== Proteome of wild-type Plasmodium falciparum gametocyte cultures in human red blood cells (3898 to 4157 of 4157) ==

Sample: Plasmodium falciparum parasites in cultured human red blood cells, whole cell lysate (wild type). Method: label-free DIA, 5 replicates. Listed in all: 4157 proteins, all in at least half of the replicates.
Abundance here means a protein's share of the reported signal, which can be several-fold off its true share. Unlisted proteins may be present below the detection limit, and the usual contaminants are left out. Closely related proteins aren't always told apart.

Apicoplast ribosomal protein S4 (PF3D7_API00100): 7.4 ppm; CLU central domain-containing protein (PF3D7_0908500): 7.3 ppm; Uncharacterized protein (PF3D7_1113000): 7.3 ppm; 50S ribosomal protein L22, mitochondrial, putative (PF3D7_1010800): 7.3 ppm; Trigger factor C-terminal domain-containing protein (PF3D7_1427000): 7.3 ppm; Mitochondrial large subunit ribosomal protein, putative (PF3D7_1144100): 7.2 ppm; Exopolyphosphatase (PF3D7_1402000): 7.2 ppm; Mitochondrial ribosomal protein L20, putative (PF3D7_1474100): 7.2 ppm; Uncharacterized protein (PF3D7_0309900): 7.2 ppm; Uncharacterized protein (PF3D7_1413100): 7.2 ppm; Tryptophan--tRNA ligase (PF3D7_1251700): 7.2 ppm; Diphthamide synthase (PF3D7_1222500): 7.2 ppm; Ribosomal protein L13, mitochondrial (PF3D7_0214200): 7.2 ppm; PRESAN domain-containing protein (PF3D7_1253100): 7.1 ppm; 4a-hydroxytetrahydrobiopterin dehydratase (PF3D7_1108300): 7.1 ppm; Peptidase, putative (PF3D7_1349700): 7.1 ppm; Uncharacterized protein (PF3D7_0702000): 7.1 ppm; Uncharacterized protein (PF3D7_0514500): 7.1 ppm.
DNA-directed DNA polymerase (PF3D7_1037000): 7.1 ppm; Translation initiation factor IF-2, putative (PF3D7_1312400): 7.1 ppm; Uncharacterized protein (PF3D7_0217200): 7.1 ppm; Serine/threonine-protein phosphatase (PF3D7_1466100): 7.1 ppm; Major facilitator superfamily domain-containing protein, putative (PF3D7_1428200): 7 ppm; Aquaporin, putative (PF3D7_0810400): 7 ppm; Amine oxidase domain-containing protein (PF3D7_0716500): 7 ppm; Plasmodium RESA N-terminal domain-containing protein (PF3D7_0112800): 6.9 ppm; Erythrocyte membrane protein 1, PfEMP1 (PF3D7_0400400): 6.9 ppm; Serine--tRNA ligase, cytoplasmic (PF3D7_1216000): 6.9 ppm; Ferrochelatase (PF3D7_1364900): 6.9 ppm; Peptide chain release factor 2 (PF3D7_0704900): 6.9 ppm; Uncharacterized protein (PF3D7_1038700): 6.9 ppm; SAP domain-containing protein (PF3D7_1229600): 6.8 ppm; Heptatricopeptide repeat-containing protein, putative (PF3D7_0529700): 6.8 ppm; Peptidyl-prolyl cis-trans isomerase (PF3D7_1202400): 6.8 ppm; RAP domain-containing protein (PF3D7_0523700): 6.7 ppm; DNA-directed RNA polymerase subunit beta' (rpoC1): 6.7 ppm.
Uncharacterized protein (PF3D7_0713500): 6.7 ppm; Large ribosomal subunit protein uL18c (RPL18): 6.7 ppm; Serine/threonine protein kinase, putative (PF3D7_1121900): 6.7 ppm; Zinc finger protein, putative (PF3D7_0818500): 6.7 ppm; WD repeat-containing protein (PF3D7_0216500): 6.6 ppm; Erythrocyte membrane protein 1, PfEMP1 (PF3D7_0300100): 6.6 ppm; Merozoite-associated tryptophan-rich antigen (PF3D7_0102700): 6.6 ppm; Uncharacterized protein (PF3D7_1371800): 6.5 ppm; NIMA related kinase 2 (PF3D7_0525900): 6.5 ppm; Uncharacterized protein (PF3D7_0612400): 6.5 ppm; Apicoplast ribosomal protein L14 (PF3D7_API02000): 6.5 ppm; PRESAN domain-containing protein (PF3D7_0424800): 6.4 ppm; Protein kinase 7 (PF3D7_0213400): 6.4 ppm; EMP1-trafficking protein (PF3D7_1478600): 6.4 ppm; Mannose-1-phosphate guanyltransferase, putative (PF3D7_1420900): 6.4 ppm; Uncharacterized protein (PF3D7_1362800): 6.4 ppm; Uncharacterized protein (PF3D7_1226000): 6.3 ppm; Uncharacterized protein (PF3D7_1218700): 6.3 ppm.
Apicoplast ribosomal protein S14p/S29e, putative (PF3D7_1137500): 6.3 ppm; Uncharacterized protein (PF3D7_1130900): 6.3 ppm; Mitochondrial ribosomal protein L23, putative (PF3D7_1239100): 6.3 ppm; tRNA modification GTPase, putative (PF3D7_0817100): 6.3 ppm; Delta-tubulin (PF3D7_0933800): 6.3 ppm; Proteasome assembly chaperone 4 (PF3D7_1210300): 6.3 ppm; Apicoplast ribosomal protein L29, putative (PF3D7_1208000): 6.2 ppm; Transcription factor Pcc1 (PF3D7_0610700): 6.2 ppm; Uncharacterized protein (PF3D7_0820300): 6.2 ppm; Radical SAM protein, putative (PF3D7_1406900): 6.2 ppm; Zinc finger protein, putative (PF3D7_1415900): 6.2 ppm; Uncharacterized protein (PF3D7_0404000): 6.2 ppm; DnaJ protein, putative (PF3D7_0201700): 6.2 ppm; Uncharacterized protein (PF3D7_0912000): 6.1 ppm; Subpellicular microtubule protein 1, putative (PF3D7_0909500): 6.1 ppm; Major facilitator superfamily domain-containing protein, putative (PF3D7_1440800): 6.1 ppm; ADP-ribosylation factor, putative (PF3D7_1359800): 6 ppm; Uncharacterized protein (PF3D7_1142900): 6 ppm.
ABC transporter B family member 4, putative (PF3D7_0302600): 6 ppm; Uncharacterized protein (PF3D7_1019100): 6 ppm; Ataxin-2 like protein, putative (PF3D7_1435700.2): 6 ppm; Exported protein (Hyp9) (PF3D7_0220700): 6 ppm; TBC domain protein, putative (PF3D7_1348500): 6 ppm; Uncharacterized protein (PF3D7_0313200): 5.9 ppm; Leucine-rich repeat protein (PF3D7_0906700): 5.9 ppm; ADP-ribosylation factor, putative (PF3D7_1316200): 5.9 ppm; Apyrase, putative (PF3D7_1431800): 5.9 ppm; Phosphatase (PF3D7_0208400): 5.9 ppm; Uncharacterized protein (PF3D7_1302300): 5.8 ppm; AP2 domain transcription factor AP2-L, putative (PF3D7_0730300): 5.8 ppm; Uncharacterized protein (PF3D7_1440900): 5.8 ppm; Large subunit GTPase 1, putative (PF3D7_1431300): 5.8 ppm; Palmitoyltransferase (PF3D7_0932500): 5.8 ppm; LEM3/CDC50 family protein, putative (PF3D7_1133300): 5.8 ppm; Ubiquitinyl hydrolase 1 (PF3D7_1226800): 5.8 ppm; Diphthine methyl ester synthase (PF3D7_1009000): 5.8 ppm.
KELT protein (PF3D7_1475900): 5.7 ppm; AP2 domain transcription factor (PF3D7_0604100): 5.7 ppm; Uncharacterized protein (PF3D7_0418900): 5.7 ppm; Uncharacterized protein (PF3D7_1427400.2): 5.6 ppm; Uncharacterized protein (PF3D7_1446300): 5.6 ppm; Uncharacterized protein (PF3D7_0628500): 5.6 ppm; Interspersed repeat antigen (PF3D7_0501400): 5.6 ppm; 4-hydroxy-3-methylbut-2-en-1-yl diphosphate synthase (Ferredoxin), putative (PF3D7_1022800): 5.6 ppm; NADPH:adrenodoxin oxidoreductase, mitochondrial (PF3D7_1139700): 5.6 ppm; Uncharacterized protein (PF3D7_0806100): 5.6 ppm; Uncharacterized protein (PF3D7_1036600.1): 5.4 ppm; Uncharacterized protein (PF3D7_1325800): 5.4 ppm; Uncharacterized protein (PF3D7_1114500): 5.4 ppm; Selenoprotein (PF3D7_0815000): 5.4 ppm; Uncharacterized protein (PF3D7_1207400): 5.4 ppm; ATP-dependent rRNA helicase SPB4, putative (PF3D7_1419100): 5.3 ppm; CS domain-containing protein (PF3D7_0316400): 5.3 ppm; Mitotic-spindle organizing protein 1, putative (PF3D7_1339800): 5.3 ppm.
50S ribosomal protein L22, apicoplast, putative (PF3D7_1467400): 5.3 ppm; Thiamine-phosphate synthase, putative (PF3D7_0614000): 5.3 ppm; Uncharacterized protein (PF3D7_0808000): 5.3 ppm; Asparagine-rich protein, putative (PF3D7_1231800): 5.3 ppm; Major facilitator superfamily domain-containing protein, putative (PF3D7_0516500): 5.3 ppm; Peptide chain release factor 1 (PF3D7_0932400): 5.3 ppm; 1-deoxy-D-xylulose 5-phosphate reductoisomerase, apicoplastic (DXR): 5.2 ppm; Uncharacterized protein (PF3D7_0819300): 5.2 ppm; Poly(A)-specific ribonuclease PARN, putative (PF3D7_1443500): 5.2 ppm; Amino acid transporter, putative (PF3D7_0515500): 5.2 ppm; Uncharacterized protein (PF3D7_1427400.1): 5.2 ppm; Mitochondrial ribosomal protein S15, putative (PF3D7_1310900): 5.1 ppm; Hydroxymethylbilane synthase (PF3D7_1209600): 5 ppm; Site-2 protease S2P, putative (PF3D7_1305600): 5 ppm; Leucyl-tRNA synthetase (PF3D7_0828200): 5 ppm; Queuine tRNA-ribosyltransferase-like protein (PF14_0322): 5 ppm; Thrombospondin-related protein 1, putative (PF3D7_0822700): 4.9 ppm; Calponin-homology (CH) domain-containing protein (PF3D7_0929500): 4.8 ppm.
Coiled-coil domain-containing protein 52 (PF3D7_0926800): 4.8 ppm; Uncharacterized protein (PF3D7_0626000): 4.7 ppm; Protein FAM32A (PF3D7_1233100): 4.7 ppm; Uncharacterized protein (PF3D7_1127900): 4.7 ppm; AN1-type zinc finger protein, putative (PF3D7_0504100): 4.7 ppm; Uncharacterized protein (PF3D7_1031100): 4.7 ppm; Fam-b protein (PF3D7_1478800): 4.7 ppm; G-patch domain-containing protein (PF3D7_1110300): 4.7 ppm; Uncharacterized protein (PF3D7_1029500): 4.6 ppm; GTP-binding protein Obg1 (PF3D7_1411600): 4.6 ppm; tRNA(Phe) (4-demethylwyosine(37)-C(7)) aminocarboxypropyltransferase (PF3D7_1246500): 4.6 ppm; Ribosomal protein L21, apicoplast, putative (PF3D7_0827500): 4.6 ppm; Protein kinase, putative (PF3D7_1316000): 4.6 ppm; Isoleucine--tRNA ligase, putative (PF3D7_1225100): 4.6 ppm; Uncharacterized protein (PF3D7_1249700): 4.6 ppm; GPN-loop GTPase 2 (PF3D7_0917700): 4.5 ppm; Checkpoint protein (PF3D7_1461000): 4.5 ppm; Zinc finger protein, putative (PF3D7_0315000): 4.5 ppm.
Uncharacterized protein (PF3D7_1136100): 4.5 ppm; DNA (Cytosine-5)-methyltransferase (PF3D7_0727300): 4.5 ppm; CCR4 domain-containing protein 3, putative (PF3D7_0107200): 4.5 ppm; Ubiquitin-like protein, putative (PF3D7_1314800): 4.4 ppm; N-acetyltransferase, GNAT family, putative (PF3D7_0109500): 4.4 ppm; Uncharacterized protein (PF3D7_1474200): 4.3 ppm; N6-adenine-specific methylase, putative (PF3D7_1350700): 4.3 ppm; Uncharacterized protein (PF3D7_0408000): 4.2 ppm; 30S ribosomal protein S12, mitochondrial, putative (PF3D7_0412100): 4.2 ppm; 50S ribosomal protein L17, apicoplast, putative (PF3D7_0522500): 4.2 ppm; Thioredoxin-like protein, putative (PF3D7_0529100): 4.2 ppm; Cytoplasmic tRNA 2-thiolation protein 2, putative (PF3D7_1441000): 4.2 ppm; Uncharacterized protein (PF3D7_1369300): 4.1 ppm; Prolyl 4-hydroxylase subunit alpha, putative (PF3D7_0829400): 4.1 ppm; Oocyst rupture protein 1, putative (PF3D7_1146600): 4.1 ppm; 18S rRNA aminocarboxypropyltransferase (PF3D7_1220500): 4.1 ppm; Uncharacterized protein (PF3D7_0205000): 4.1 ppm; Cytoadherence linked asexual protein 3.2 (PF3D7_0302200): 4 ppm.
Uncharacterized protein (PF3D7_1247700): 4 ppm; Uncharacterized protein (PF3D7_0403600): 4 ppm; Ribose-5-phosphate isomerase (PF3D7_0514600): 4 ppm; Esterase, putative (PF3D7_1401500): 3.9 ppm; AP2 domain transcription factor AP2Tel (PF3D7_0622900): 3.8 ppm; Pseudouridine synthase, putative (PF3D7_0219500): 3.8 ppm; 50S ribosomal protein L1, apicoplast, putative (PF3D7_1210000): 3.8 ppm; Uncharacterized protein (PF3D7_1354100): 3.8 ppm; Mitochondrial ribosomal protein S9, putative (PF3D7_1137100): 3.7 ppm; Mitogen-activated protein kinase phosphatase 1, putative (PF3D7_1305500): 3.7 ppm; Aldehyde reductase, putative (PF3D7_1364600): 3.6 ppm; Sporozoite surface antigen MB2 (PF3D7_0516600): 3.6 ppm; Uncharacterized protein (PF3D7_1145900): 3.6 ppm; Uncharacterized protein (PF3D7_1223000): 3.6 ppm; Fe-S assembly protein IscX, putative (PF3D7_1361600): 3.6 ppm; Zinc finger protein, putative (PF3D7_0916900): 3.5 ppm; Probable U3 small nucleolar RNA-associated protein 11 (UTP11): 3.5 ppm; Myosin light chain B (PF3D7_1118700): 3.5 ppm.
Subtilisin-like protease 3 (SUB3): 3.5 ppm; Uncharacterized protein (PF3D7_1322900): 3.5 ppm; Uncharacterized protein (PF3D7_1021000): 3.4 ppm; Myosin B (PF3D7_0503600): 3.4 ppm; Apicoplast ribosomal protein S8 (PF3D7_API02100): 3.4 ppm; GTP-binding translation elongation factor tu family protein, putative (PF3D7_0715600): 3.4 ppm; Uncharacterized protein (PF3D7_1140900): 3.4 ppm; Uncharacterized protein (PF3D7_0721200): 3.3 ppm; Elongation factor Tu, putative (PF3D7_1348300): 3.3 ppm; tRNA guanosine-2'-O-methyltransferase, putative (PF3D7_1343200): 3.3 ppm; 3'-phosphate/5'-hydroxy nucleic acid ligase (PF3D7_1222000): 3.3 ppm; Uncharacterized protein (PF3D7_1333500): 3.3 ppm; Uncharacterized protein (PF3D7_0612000): 3.2 ppm; Mitochondrial ribosomal protein S11, putative (PF3D7_1454600): 3.2 ppm; SprT-like domain-containing protein, putative (PF3D7_1338400): 3.2 ppm; Protein GPR89, putative (PF3D7_1420500): 3.1 ppm; Uncharacterized protein (PF3D7_1133500): 3.1 ppm; Cytochrome c oxidase assembly protein COX11, putative (PF3D7_1475300): 3 ppm.
RNA-binding protein, putative (PF3D7_1244400): 3 ppm; Uncharacterized protein (PF3D7_1011100): 3 ppm; Uncharacterized protein (PF3D7_0726700): 3 ppm; Merozoite surface protein 11 (PF3D7_1036000): 2.9 ppm; Uncharacterized protein (PF3D7_0921500): 2.9 ppm; Uncharacterized protein (PF3D7_1106400): 2.9 ppm; Glutamyl-tRNA(Gln) amidotransferase subunit A (PF3D7_0416100): 2.8 ppm; Uncharacterized protein (PF3D7_1030300): 2.8 ppm; rRNA (Adenosine-2'-O-)-methyltransferase, putative (PF3D7_1429400): 2.8 ppm; PRESAN domain-containing protein (PF3D7_0831500): 2.8 ppm; Nucleolar GTP-binding protein 2 (PF3D7_1423000): 2.8 ppm; Uncharacterized protein (PF3D7_0933700): 2.8 ppm; Uncharacterized protein (PF3D7_1365300): 2.8 ppm; Dihydrolipoyl dehydrogenase, apicoplast (PF3D7_0815900): 2.8 ppm; Translation initiation factor IF-3 (PF3D7_0825200): 2.7 ppm; DNA topoisomerase 6 subunit B, putative (PF3D7_1365600): 2.7 ppm; Uncharacterized protein (PF3D7_1448100): 2.7 ppm; Endonuclease, putative (PF3D7_1008200): 2.7 ppm.
Calmodulin-like protein (PF3D7_0414200.1): 2.6 ppm; Replication termination factor, putative (PF3D7_0926900): 2.6 ppm; DNA-(apurinic or apyrimidinic site) lyase (PF3D7_0917100): 2.6 ppm; Subtilisin propeptide-like protein (PF3D7_0507400): 2.6 ppm; Uncharacterized protein (PF3D7_1007400): 2.6 ppm; Perforin-like protein 4 (PF3D7_0819400): 2.6 ppm; Uncharacterized protein (PF3D7_0203200): 2.6 ppm; 5-formyltetrahydrofolate cyclo-ligase, putative (PF3D7_1245000): 2.6 ppm; Pfmc-2TM Maurer's cleft two transmembrane protein (PF3D7_0700800): 2.6 ppm; Uncharacterized protein (PF3D7_1145000): 2.6 ppm; 50S ribosomal protein L9, mitochondrial, putative (PF3D7_1363300): 2.5 ppm; Asparagine-rich antigen Pfa55-14 (PF3D7_0809200): 2.5 ppm; Uncharacterized protein (PF3D7_0423300): 2.5 ppm; ERCC4 domain-containing protein, putative (PF3D7_0509500): 2.5 ppm; Fusion protein (PF3D7_0313700.1): 2.5 ppm; GTP-binding protein, putative (PF3D7_1442200): 2.4 ppm; Mediator of RNA polymerase II transcription subunit 31 (PF3D7_1475000): 2.4 ppm; Uncharacterized protein (PF3D7_1308500): 2.4 ppm.
Uncharacterized protein (PF3D7_0624800): 2.4 ppm; Serine repeat antigen 2 (PF3D7_0207900): 2.3 ppm; Pre-rRNA-processing protein ESF2, putative (PF3D7_0720100): 2.3 ppm; Metacaspase-1 (MCA1): 2.2 ppm; Methyltransferase, putative (PF3D7_1028000): 2.2 ppm; Pfmc-2TM Maurer's cleft two transmembrane protein (PF3D7_1101700): 2.2 ppm; Uncharacterized protein (PF3D7_1435200): 2.2 ppm; Uncharacterized protein (PF3D7_1309900): 2.2 ppm; DNA-directed RNA polymerase (PF3D7_1125300): 2.1 ppm; Inner membrane complex protein 1d, putative (PF3D7_0708600): 2 ppm; Centrosomal protein CEP120, putative (PF3D7_0504700): 2 ppm; PIN domain-containing protein (PF3D7_1225300): 1.9 ppm; Cytochrome b5-like heme/steroid binding protein, putative (PF3D7_0918100): 1.9 ppm; Cysteine-rich secretory protein, putative (PF3D7_0705800): 1.9 ppm; PUA_3 domain-containing protein (PF3D7_1325500): 1.8 ppm; Uncharacterized protein (PF3D7_0221200): 1.8 ppm; Crystalloid-specific PH domain-containing protein, putative (PF3D7_0825700): 1.7 ppm; Queuine tRNA-ribosyltransferase, putative (PF3D7_0717400): 1.6 ppm.
DNA helicase MCM9, putative (PF3D7_0416300): 1.5 ppm; 6-pyruvoyltetrahydropterin synthase (PF3D7_0628000): 1.4 ppm; Uncharacterized protein (PF3D7_0826000): 1.4 ppm; WD and tetratricopeptide repeats protein 1, putative (PF3D7_1428400): 1.3 ppm; Cysteine desulfuration protein SufE (SufE): 1.3 ppm; Uncharacterized protein PF3D7_1409500 (PF14_0093): 1.3 ppm; Phosphopantothenoylcysteine synthetase, putative (PF3D7_0412300): 1.1 ppm; Tyrosine kinase-like protein, putative (PF3D7_0623800): 0.81 ppm.